## Caenorhabditis elegans did-2 (Doa4-Independent Degradation, homologous to yeast Did2) [Q9TXI3]

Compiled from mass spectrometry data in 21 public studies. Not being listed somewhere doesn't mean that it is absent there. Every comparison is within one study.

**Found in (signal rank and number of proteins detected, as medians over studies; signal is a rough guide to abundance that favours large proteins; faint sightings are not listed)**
• young adult [no. 940 of 5200 (2 studies, 670 to 1200)]
• whole organism [no. 1100 of 4100 (6 studies, 910 to 1900)]
• dauer larva [no. 1000 of 3100 (1 study)]
• adult worm [no. 830 of 1900 (1 study)]
• larva [no. 1300 of 3300 (1 study)]
• whole animal [no. 1500 of 4300 (3 studies, 730 to 1500)]
• intestine [no. 1100 of 2100 (1 study)]
• whole body [no. 1700 of 5100 (4 studies, 950 to 2200)]

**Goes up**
• single whole adult Caenorhabditis elegans worms; adult day 10 vs adult day 1: 2.7× (n=10)
• single whole adult Caenorhabditis elegans worms; adult day 5 vs adult day 1: 1.8× (n=11)
• whole L1 larvae of Caenorhabditis elegans (wild type N2); UV-B (60 mJ/cm2, 6 h) vs mock treatment: 1.7× (n=5)
• whole L1 larvae of Caenorhabditis elegans lin-52(n771) mutants; UV-B (60 mJ/cm2, 6 h) vs mock treatment: 1.6× (n=5)
• whole adult Caenorhabditis elegans worms fed E. coli HT115; tif-1A RNAi vs control RNAi at adult day 12: 1.6× (n=5)

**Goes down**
• insoluble fraction of lysate from non-synchronized hsp-17 deletion Caenorhabditis elegans heated at 37 °C; added Hsp16.2 vs no added chaperone: 3.1× (n=4)
• insoluble fraction of lysate from non-synchronized hsp-17 deletion Caenorhabditis elegans heated at 37 °C; added Sip1 vs no added chaperone: 4.7× (n=4)

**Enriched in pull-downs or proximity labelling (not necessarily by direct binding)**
• streptavidin pull-downs of biotinylated proteins from whole Caenorhabditis elegans animals; DAF-16::TurboID pull-down vs control line pull-down, wild-type background: 23× (n=3)

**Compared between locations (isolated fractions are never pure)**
• Caenorhabditis elegans; gonad vs intestine, single-worm tissue: 5.1× lower (n=6)
• Caenorhabditis elegans; gonad vs intestine, tissue pooled from five worms: 2× lower (n=4)